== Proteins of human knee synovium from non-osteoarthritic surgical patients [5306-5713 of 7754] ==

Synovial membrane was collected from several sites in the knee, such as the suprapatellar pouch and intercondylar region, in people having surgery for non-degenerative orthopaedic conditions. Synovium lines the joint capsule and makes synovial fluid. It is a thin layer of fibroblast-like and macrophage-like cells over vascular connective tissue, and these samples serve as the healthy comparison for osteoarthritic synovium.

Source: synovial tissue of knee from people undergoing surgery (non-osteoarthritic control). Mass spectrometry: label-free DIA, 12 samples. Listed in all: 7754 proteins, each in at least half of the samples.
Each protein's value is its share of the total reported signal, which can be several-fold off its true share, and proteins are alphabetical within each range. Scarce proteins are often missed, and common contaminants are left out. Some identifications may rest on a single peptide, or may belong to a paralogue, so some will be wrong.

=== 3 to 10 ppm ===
Acetoacetyl-CoA synthetase (AACS)
Monoacylglycerol lipase ABHD6 (ABHD6)
Actin-binding LIM protein 3 (ABLIM3)
Acyl-CoA-binding domain-containing protein 5 (ACBD5)
1-aminocyclopropane-1-carboxylate synthase-like protein 1 (ACCS)
Acyl-coenzyme A thioesterase 11 (ACOT11)
ADAMTS-like protein 2 (ADAMTSL2)
Adenylate cyclase type 6 (ADCY6)
Adenylate cyclase type 7 (ADCY7)
Afadin (AFDN)
Arf-GAP with GTPase, ANK repeat and PH domain-containing protein 3 (AGAP3)
Arf-GAP domain and FG repeat-containing protein 2 (AGFG2)
A-kinase anchor protein 13 (AKAP13)
A-kinase anchor protein 8 (AKAP8)
Dol-P-Man:Man(5)GlcNAc(2)-PP-Dol alpha-1,3-mannosyltransferase (ALG3)
Anaphase-promoting complex subunit 4 (ANAPC4)
Ankyrin repeat and MYND domain-containing protein 2 (ANKMY2)
AP-4 complex subunit sigma-1 (AP4S1)
AP-5 complex subunit mu-1 (AP5M1)
Apoptotic protease-activating factor 1 (APAF1)
Brefeldin A-inhibited guanine nucleotide-exchange protein 1 (ARFGEF1)
Arfaptin-2 (ARFIP2)
Rho GTPase-activating protein 21 (ARHGAP21)
Rho GTPase-activating protein 9 (ARHGAP9)
Rho guanine nucleotide exchange factor 18 (ARHGEF18)
ADP-ribosylation factor-like protein 2-binding protein (ARL2BP)
Armadillo-like helical domain-containing protein 3 (ARMH3)
Arylsulfatase D (ARSD)
Activating transcription factor 7-interacting protein 1 (ATF7IP)
Autophagy-related protein 101 (ATG101)
Autophagy-related protein 2 homolog B (ATG2B)
Cysteine protease ATG4B (ATG4B)
Late secretory pathway protein AVL9 homolog (AVL9)
Galactosylgalactosylxylosylprotein 3-beta-glucuronosyltransferase 3 (B3GAT3)
Beta-1,4-galactosyltransferase 1 (B4GALT1)
Large proline-rich protein BAG6 (BAG6)
HMG box transcription factor BBX (BBX)
BRCA2 and CDKN1A-interacting protein (BCCIP)
Breakpoint cluster region protein (BCR)
Bone morphogenetic protein receptor type-2 (BMPR2)
Ribosome biogenesis protein BOP1 (BOP1)
BRI3-binding protein (BRI3BP)
Breast cancer metastasis-suppressor 1-like protein (BRMS1L)
Seipin (BSCL2)
Uncharacterized protein C11orf96 (C11orf96)
Uncharacterized protein C1orf198 (C1orf198)
C2 domain-containing protein 5 (C2CD5)
VWFA and cache domain-containing protein 1 (CACHD1)
Cathelicidin antimicrobial peptide (CAMP)
Calpain-5 (CAPN5)
Coiled-coil domain-containing protein 102A (CCDC102A)
Girdin (CCDC88A)
Coiled-coil domain-containing protein 90B, mitochondrial (CCDC90B)
Cell cycle progression protein 1 (CCPG1)
CD180 antigen (CD180)
Cell surface glycoprotein CD200 receptor 1 (CD200R1)
Leukocyte antigen CD37 (CD37)
T-lymphocyte activation antigen CD86 (CD86)
Translation initiation factor eIF2 assembly protein (CDC123)
Cell division cycle protein 27 homolog (CDC27)
Cdc42 effector protein 2 (CDC42EP2)
Cadherin-6 (CDH6)
Cyclin-dependent kinase 17 (CDK17)
Cyclin-dependent kinase 2 (CDK2)
Cyclin-dependent kinase 4 (CDK4)
Cyclin-dependent kinase 5 (CDK5)
Cyclin-dependent kinase inhibitor 1B (CDKN1B)
CCAAT/enhancer-binding protein zeta (CEBPZ)
Major centromere autoantigen B (CENPB)
Centromere protein C (CENPC)
Ceramide synthase 6 (CERS6)
CGG triplet repeat-binding protein 1 (CGGBP1)
Cingulin-like protein 1 (CGNL1)
Chromodomain-helicase-DNA-binding protein 2 (CHD2)
Chondroitin sulfate glucuronyltransferase (CHPF2)
ATP-dependent clpX-like chaperone, mitochondrial (CLPX)
CCR4-NOT transcription complex subunit 4 (CNOT4)
Conserved oligomeric Golgi complex subunit 1 (COG1)
COP9 signalosome complex subunit 7b (COPS7B)
Heme A synthase COX15 (COX15)
Ceramide-1-phosphate transfer protein (CPTP)
Probable carboxypeptidase X1 (CPXM1)
Death domain-containing protein CRADD (CRADD)
Cysteine-rich secretory protein LCCL domain-containing 2 (CRISPLD2)
Crooked neck-like protein 1 (CRNKL1)
Peroxisomal carnitine O-octanoyltransferase (CROT)
Beta-crystallin B1 (CRYBB1)
Granulocyte-macrophage colony-stimulating factor receptor subunit alpha (CSF2RA)
CTD small phosphatase-like protein (CTDSPL)
RNA polymerase-associated protein CTR9 homolog (CTR9)
Spliceosome-associated protein CWC27 homolog (CWC27)
C-X-C motif chemokine 14 (CXCL14)
NADH-cytochrome b5 reductase 2 (CYB5R2)
Probable ATP-dependent RNA helicase DDX27 (DDX27)
ATP-dependent RNA helicase DDX50 (DDX50)
DENN domain-containing protein 3 (DENND3)
Dihydroorotate dehydrogenase (quinone), mitochondrial (DHODH)
Pre-mRNA-splicing factor ATP-dependent RNA helicase DHX16 (DHX16)
ATP-dependent RNA helicase DHX29 (DHX29)
Probable ATP-dependent RNA helicase DHX37 (DHX37)
Probable ATP-dependent RNA helicase DHX40 (DHX40)
Exosome complex exonuclease RRP44 (DIS3)
DIS3-like exonuclease 2 (DIS3L2)
DmX-like protein 1 (DMXL1)
Dynein axonemal assembly factor 5 (DNAAF5)
DNA (cytosine-5)-methyltransferase 1 (DNMT1)
Diphthine methyl ester synthase (DPH5)
Protein C-mannosyl-transferase DPY19L3 (DPY19L3)
Desmoglein-2 (DSG2)
Enoyl-CoA hydratase domain-containing protein 2, mitochondrial (ECHDC2)
Elastin (ELN)
Very long chain fatty acid elongase 5 (ELOVL5)
Embigin (EMB)
Cytosolic endo-beta-N-acetylglucosaminidase (ENGASE)
Band 4.1-like protein 5 (EPB41L5)
Ephrin type-B receptor 3 (EPHB3)
General transcription and DNA repair factor IIH helicase subunit XPD (ERCC2)
Ecotropic viral integration site 5 protein homolog (EVI5)
Exonuclease 3'-5' domain-containing protein 2 (EXD2)
Exosome complex component 10 (EXOSC10)
FAS-associated death domain protein (FADD)
Constitutive coactivator of peroxisome proliferator-activated receptor gamma (FAM120B)
Constitutive coactivator of PPAR-gamma-like protein 2 (FAM120C)
Protein FAM8A1 (FAM8A1)
Protein FAM91A1 (FAM91A1)
F-box only protein 3 (FBXO3)
F-BAR and double SH3 domains protein 1 (FCHSD1)
Ficolin-2 (FCN2)
Tyrosine-protein kinase Fes/Fps (FES)
FYVE, RhoGEF and PH domain-containing protein 4 (FGD4)
Fibroblast growth factor receptor 1 (FGFR1)
Tyrosine-protein kinase Fgr (FGR)
Leucine-rich repeat transmembrane protein FLRT2 (FLRT2)
Forkhead box protein O1 (FOXO1)
Polypeptide N-acetylgalactosaminyltransferase 11 (GALNT11)
Neutral alpha-glucosidase C (GANC)
Growth arrest-specific protein 6 (GAS6)
Intron Large complex component GCFC2 (GCFC2)
Ganglioside-induced differentiation-associated protein 1 (GDAP1)
Gem-associated protein 5 (GEMIN5)
GEM-interacting protein (GMIP)
GMP reductase 1 (GMPR)
Gephyrin (GPHN)
G-patch domain and KOW motifs-containing protein (GPKOW)
Alanine aminotransferase 2 (GPT2)
GRAM domain-containing protein 4 (GRAMD4)
G protein-coupled receptor kinase 6 (GRK6)
Transcription initiation factor IIB (GTF2B)
General transcription factor 3C polypeptide 4 (GTF3C4)
GTP-binding protein 10 (GTPBP10)
HBS1-like protein (HBS1L)
Holocytochrome c-type synthase (HCCS)
Histone deacetylase 3 (HDAC3)
HEAT repeat-containing protein 1 (HEATR1)
HEAT repeat-containing protein 5B (HEATR5B)
Heterogeneous nuclear ribonucleoprotein L-like (HNRNPLL)
Homer protein homolog 3 (HOMER3)
Homeobox protein Hox-C10 (HOXC10)
Checkpoint protein HUS1 (HUS1)
Putative hydroxypyruvate isomerase (HYI)
ICOS ligand (ICOSLG)
Intraflagellar transport protein 52 homolog (IFT52)
Immunoglobulin heavy variable 3-9 (IGHV3-9/IGHV3-43D)
Immunoglobulin kappa variable 2D-29 (IGKV2D-29)
Immunoglobulin lambda variable 3-27 (IGLV3-27)
Inositol polyphosphate-4-phosphatase type I A (INPP4A)
Interleukin-1 receptor-associated kinase 3 (IRAK3)
Inositol 1,4,5-trisphosphate-gated calcium channel ITPR3 (ITPR3)
BTB/POZ domain-containing protein KCTD21 (KCTD21)
Kinesin-like protein KIF1C (KIF1C)
Kinesin light chain 4 (KLC4)
Kelch-like protein 22 (KLHL22)
Keratin, type II cytoskeletal 7 (KRT7)
Lysocardiolipin acyltransferase 1 (LCLAT1)
LIM domain-binding protein 2 (LDB2)
Galectin-related protein (LGALSL)
Leukemia inhibitory factor receptor (LIFR)
DNA ligase 3 (LIG3)
LIM domain kinase 1 (LIMK1)
LIM domain only protein 7 (LMO7)
Phosphatidate phosphatase LPIN1 (LPIN1)
Phosphatidate phosphatase LPIN2 (LPIN2)
Lipopolysaccharide-responsive and beige-like anchor protein (LRBA)
E3 ubiquitin-protein ligase listerin (LTN1)
Leucine zipper protein 1 (LUZP1)
Cell growth-regulating nucleolar protein (LYAR)
LYR motif-containing protein 2 (LYRM2)
Repressor of RNA polymerase III transcription MAF1 homolog (MAF1)
Mannosyl-oligosaccharide 1,2-alpha-mannosidase IB (MAN1A2)
Beta-mannosidase (MANBA)
Mitogen-activated protein kinase kinase kinase 2 (MAP3K2)
MAP kinase-activated protein kinase 3 (MAPKAPK3)
Serine/threonine-protein kinase MARK2 (MARK2)
Microtubule-associated serine/threonine-protein kinase 2 (MAST2)
Mitochondrial calcium uniporter regulator 1 (MCUR1)
Mediator of RNA polymerase II transcription subunit 31 (MED31)
tRNA (guanine-N(7)-)-methyltransferase (METTL1)
Mitofusin-1 (MFN1)
Major facilitator superfamily domain-containing protein 3 (MFSD3)
MORC family CW-type zinc finger protein 3 (MORC3)
Mortality factor 4-like protein 1 (MORF4L1)
Large ribosomal subunit protein uL4m (MRPL4)
Small ribosomal subunit protein uS10m (MRPS10)
Small ribosomal subunit protein mS27 (MRPS27)
Small ribosomal subunit protein mS31 (MRPS31)
DNA mismatch repair protein Msh6 (MSH6)
Methionyl-tRNA formyltransferase, mitochondrial (MTFMT)
Mitochondrial ribosome-associated GTPase 1 (MTG1)
Methionine synthase (MTR)
Protein MTSS 2 (MTSS2)
Matrix-remodeling-associated protein 7 (MXRA7)
E3 ubiquitin-protein ligase MYCBP2 (MYCBP2)
Unconventional myosin-Vc (MYO5C)
N-alpha-acetyltransferase 25, NatB auxiliary subunit (NAA25)
Neuron navigator 1 (NAV1)
Neurocalcin-delta (NCALD)
Nuclear cap-binding protein subunit 3 (NCBP3)
Nuclear receptor corepressor 2 (NCOR2)
Protein NDNF (NDNF)
Protein arginine methyltransferase NDUFAF7, mitochondrial (NDUFAF7)
E3 ubiquitin-protein ligase NEDD4-like (NEDD4L)
60S ribosomal export protein NMD3 (NMD3)
Nicotinamide/nicotinic acid mononucleotide adenylyltransferase 3 (NMNAT3)
Nucleolar protein 11 (NOL11)
Tudor-interacting repair regulator protein (NUDT16L1)
Nuclear pore complex protein Nup153 (NUP153)
Nuclear pore membrane glycoprotein 210 (NUP210)
Nuclear pore complex protein Nup88 (NUP88)
Nuclear valosin-containing protein-like (NVL)
Obscurin-like protein 1 (OBSL1)
Oxysterol-binding protein-related protein 11 (OSBPL11)
Oxysterol-binding protein-related protein 3 (OSBPL3)
Oxidation resistance protein 1 (OXR1)
p21-activated protein kinase-interacting protein 1 (PAK1IP1)
Pantothenate kinase 2, mitochondrial (PANK2)
Poly(A) polymerase alpha (PAPOLA)
Partitioning defective 3 homolog (PARD3)
Protein mono-ADP-ribosyltransferase PARP10 (PARP10)
mRNA (2'-O-methyladenosine-N(6)-)-methyltransferase (PCIF1)
PEST proteolytic signal-containing nuclear protein (PCNP)
Phosducin-like protein (PDCL)
[Pyruvate dehydrogenase (acetyl-transferring)] kinase isozyme 1, mitochondrial (PDK1)
3-phosphoinositide-dependent protein kinase 1 (PDPK1)
Prefoldin subunit 1 (PFDN1)
Polyhomeotic-like protein 2 (PHC2)
PHD finger protein 14 (PHF14)
Phosphorylase b kinase gamma catalytic chain, liver/testis isoform (PHKG2)
Phytanoyl-CoA dioxygenase, peroxisomal (PHYH)
GPI ethanolamine phosphate transferase 1 (PIGN)
Phosphatidylinositol 4,5-bisphosphate 3-kinase catalytic subunit beta isoform (PIK3CB)
Phosphatidylinositol 4,5-bisphosphate 3-kinase catalytic subunit delta isoform (PIK3CD)
Type 2 phosphatidylinositol 4,5-bisphosphate 4-phosphatase (PIP4P2)
Cytosolic phospholipase A2 gamma (PLA2G4C)
1-phosphatidylinositol 4,5-bisphosphate phosphodiesterase delta-4 (PLCD4)
Pleckstrin homology domain-containing family M member 2 (PLEKHM2)
Perilipin-5 (PLIN5)
Plexin-C1 (PLXNC1)
Pogo transposable element with ZNF domain (POGZ)
DNA polymerase theta (POLQ)
DNA-directed RNA polymerase III subunit RPC2 (POLR3B)
Ribonucleases P/MRP protein subunit POP1 (POP1)
Serine/threonine-protein phosphatase 4 regulatory subunit 1 (PPP4R1)
Serine/threonine-protein phosphatase 6 regulatory subunit 2 (PPP6R2)
Perforin-1 (PRF1)
Presenilin-1 (PSEN1)
Phosphoserine phosphatase (PSPH)
Receptor-type tyrosine-protein phosphatase O (PTPRO)
Pyrroline-5-carboxylate reductase 1, mitochondrial (PYCR1)
Pyrroline-5-carboxylate reductase 2 (PYCR2)
Glutaminyl-peptide cyclotransferase-like protein (QPCTL)
Ras-related protein Rab-30 (RAB30)
Ras-related protein Rab-7b (RAB7B)
RAF proto-oncogene serine/threonine-protein kinase (RAF1)
Ran-binding protein 6 (RANBP6)
Ran-binding protein 9 (RANBP9)
Putative RNA-binding protein 15B (RBM15B)
Replication factor C subunit 2 (RFC2)
Replication factor C subunit 3 (RFC3)
Regucalcin (RGN)
Rho-related BTB domain-containing protein 3 (RHOBTB3)
Rho-related GTP-binding protein RhoQ (RHOQ)
Rab-interacting lysosomal protein (RILP)
Ras and Rab interactor 1 (RIN1)
Eosinophil cationic protein (RNASE3)
Ribonuclease H2 subunit A (RNASEH2A)
E3 ubiquitin-protein ligase RNF14 (RNF14)
Tyrosine-protein kinase transmembrane receptor ROR2 (ROR2)
Ribosomal protein uL30-like (RPL7L1)
Ribosomal RNA processing protein 1 homolog A (RRP1)
Ribosomal RNA-processing protein 7 homolog A (RRP7A)
Retrotransposon Gag-like protein 8C (RTL8C)
Reticulon-1 (RTN1)
NAD(P)H oxidoreductase RTN4IP1, mitochondrial (RTN4IP1)
Sterile alpha motif domain-containing protein 9 (SAMD9)
Serine--tRNA ligase, mitochondrial (SARS2)
U4/U6.U5 tri-snRNP-associated protein 1 (SART1)
SR-related and CTD-associated factor 4 (SCAF4)
Stromal cell-derived factor 2-like protein 1 (SDF2L1)
Protein sidekick-1 (SDK1)
SEC14-like protein 2 (SEC14L2)
Vesicle transport protein SFT2C (SFT2D3)
Serine/threonine-protein kinase SIK2 (SIK2)
NAD-dependent protein deacylase sirtuin-5, mitochondrial (SIRT5)
Solute carrier family 12 member 7 (SLC12A7)
Solute carrier family 15 member 3 (SLC15A3)
Solute carrier family 25 member 32 (SLC25A32)
Solute carrier family 25 member 35 (SLC25A35)
Solute carrier family 2, facilitated glucose transporter member 3 (SLC2A3)
Zinc transporter 6 (SLC30A6)
Solute carrier family 35 member B1 (SLC35B1)
Sugar phosphate exchanger 3 (SLC37A3)
Solute carrier family 67 member A1 (SLC67A1)
Large neutral amino acids transporter small subunit 2 (SLC7A8)
Sodium/calcium exchanger 1 (SLC8A1)
Solute carrier organic anion transporter family member 2B1 (SLCO2B1)
SWI/SNF-related matrix-associated actin-dependent regulator of chromatin subfamily A containing DEAD/H box 1 (SMARCAD1)
SWI/SNF-related matrix-associated actin-dependent regulator of chromatin subfamily A-like protein 1 (SMARCAL1)
SWI/SNF-related matrix-associated actin-dependent regulator of chromatin subfamily D member 1 (SMARCD1)
SWI/SNF-related matrix-associated actin-dependent regulator of chromatin subfamily D member 2 (SMARCD2)
Nonsense-mediated mRNA decay factor SMG8 (SMG8)
Smoothelin (SMTN)
Smad nuclear-interacting protein 1 (SNIP1)
U1 small nuclear ribonucleoprotein C (SNRPC)
Sorting nexin-30 (SNX30)
Sortilin-related receptor (SORL1)
Cytospin-A (SPECC1L)
SPRY domain-containing protein 7 (SPRYD7)
Sequestosome-1 (SQSTM1)
SLIT-ROBO Rho GTPase-activating protein 1 (SRGAP1)
SLIT-ROBO Rho GTPase-activating protein 2 (SRGAP2)
Type 2 lactosamine alpha-2,3-sialyltransferase (ST3GAL6)
STAM-binding protein (STAMBP)
Syntaxin-10 (STX10)
Syntaxin-17 (STX17)
Syntaxin-18 (STX18)
SURP and G-patch domain-containing protein 1 (SUGP1)
Extracellular sulfatase Sulf-1 (SULF1)
Transcription elongation factor SPT6 (SUPT6H)
Sushi, von Willebrand factor type A, EGF and pentraxin domain-containing protein 1 (SVEP1)
Nesprin-2 (SYNE2)
Synaptogyrin-1 (SYNGR1)
TGF-beta-activated kinase 1 and MAP3K7-binding protein 1 (TAB1)
Phosphatidate cytidylyltransferase, mitochondrial (TAMM41)
Threonine--tRNA ligase, mitochondrial (TARS2)
TBC1 domain family member 13 (TBC1D13)
TBC1 domain family member 23 (TBC1D23)
Tectonic-3 (TCTN3)
Tectonin beta-propeller repeat-containing protein 2 (TECPR2)
Dimethyladenosine transferase 2, mitochondrial (TFB2M)
Tuftelin-interacting protein 11 (TFIP11)
Probable tRNA(His) guanylyltransferase (THG1L)
Threonine synthase-like 2 (THNSL2)
THO complex subunit 1 (THOC1)
Mitochondrial import inner membrane translocase subunit Tim13 (TIMM13)
TLC domain-containing protein 4 (TLCD4)
Transducin-like enhancer protein 3 (TLE3)
Translation machinery-associated protein 16 (TMA16)
Transmembrane protein 100 (TMEM100)
Novel acetylcholine receptor chaperone (TMEM35A)
Trimeric intracellular cation channel type A (TMEM38A)
Meckelin (TMEM67)
TATA element modulatory factor (TMF1)
Torsin-2A (TOR2A)
Apoptosis-stimulating of p53 protein 2 (TP53BP2)
E3 ubiquitin-protein ligase TRAF7 (TRAF7)
Trafficking protein particle complex subunit 13 (TRAPPC13)
Three-prime repair exonuclease 1 (TREX1)
E3 ubiquitin-protein ligase TRIM56 (TRIM56)
tRNA (guanine(10)-N(2))-methyltransferase TRMT11 (TRMT11)
tRNA (uracil-5-)-methyltransferase homolog A (TRMT2A)
Mitochondrial tRNA-specific 2-thiouridylase 1 (TRMU)
Transformation/transcription domain-associated protein (TRRAP)
Golgi apparatus membrane protein TVP23 homolog B (TVP23B)
Thioredoxin domain-containing protein 11 (TXNDC11)
Thioredoxin domain-containing protein 9 (TXNDC9)
Thioredoxin-interacting protein (TXNIP)
Upstream-binding protein 1 (UBP1)
Uridine-cytidine kinase 1 (UCK1)
Ceramide glucosyltransferase (UGCG)
RING finger protein unkempt homolog (UNK)
Regulator of nonsense transcripts 3B (UPF3B)
Ubiquitin carboxyl-terminal hydrolase 24 (USP24)
USP6 N-terminal-like protein (USP6NL)
Spermatogenesis-defective protein 39 homolog (VIPAS39)
Vacuolar protein sorting-associated protein 37C (VPS37C)
Vesicle transport through interaction with t-SNAREs homolog 1A (VTI1A)
Actin nucleation-promoting factor WAS (WAS)
WD repeat- and FYVE domain-containing protein 4 (WDFY4)
WD repeat-containing protein 26 (WDR26)
WD repeat-containing protein 3 (WDR3)
WD repeat-containing protein 36 (WDR36)
WD repeat domain phosphoinositide-interacting protein 3 (WDR45B)
WD repeat-containing protein 75 (WDR75)
Pre-mRNA-splicing regulator WTAP (WTAP)
NEDD4-like E3 ubiquitin-protein ligase WWP2 (WWP2)
DNA repair protein complementing XP-C cells (XPC)
Exportin-4 (XPO4)
Zinc finger CCCH domain-containing protein 7A (ZC3H7A)
Palmitoyltransferase ZDHHC17 (ZDHHC17)
Zinc finger E-box-binding homeobox 2 (ZEB2)
Protein zer-1 homolog (ZER1)
mRNA decay activator protein ZFP36L1 (ZFP36L1)
Zinc finger RNA-binding protein (ZFR)
Zinc finger MYM-type protein 4 (ZMYM4)
Zinc finger MYND domain-containing protein 11 (ZMYND11)
DBIRD complex subunit ZNF326 (ZNF326)
Zinc finger protein 638 (ZNF638)
Zinc finger ZZ-type and EF-hand domain-containing protein 1 (ZZEF1)